Drosophila melanogaster EMSY, BRCA2-interacting transcriptional repressor EMSY [Q9VQ58]

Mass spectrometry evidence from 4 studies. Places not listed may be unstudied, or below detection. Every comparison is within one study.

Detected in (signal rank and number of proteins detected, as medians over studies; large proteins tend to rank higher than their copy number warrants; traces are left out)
• head [rank 3400 of 6200 (2 studies, 2100 to 4700)]

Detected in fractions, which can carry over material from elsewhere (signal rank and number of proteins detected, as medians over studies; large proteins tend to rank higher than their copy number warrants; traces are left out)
• Kc167 cells, nucleus [rank 410 of 3600 (1 study)]

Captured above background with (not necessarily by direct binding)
• hangover-FLAG anti-FLAG IP vs untagged control anti-FLAG IP — nuclear extracts of Drosophila S2 cells — 32× (n=3)